**SUMO-activating enzyme subunit 2 (uba2), Danio rerio**

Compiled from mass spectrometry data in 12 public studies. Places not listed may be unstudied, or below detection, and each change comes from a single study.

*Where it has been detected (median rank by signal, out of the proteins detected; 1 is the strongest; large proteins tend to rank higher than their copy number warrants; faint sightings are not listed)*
  retina: no. 170 of 1300 (1 study)
  PAC2 cells: no. 900 of 6400 (1 study)
  embryo: no. 770 of 3800 (3 studies, 300 to 980)
  larva: no. 1100 of 6000 (1 study)
  endothelial cells: no. 680 of 2000 (1 study)
  eye: no. 1300 of 2700 (1 study)
  ventricle: no. 1800 of 5000 (1 study)
  larval trunk: no. 2000 of 5700 (1 study)
  atrium: no. 2000 of 5300 (1 study)
  liver: no. 2000 of 5200 (1 study)
  sperm: no. 2500 of 4700 (1 study)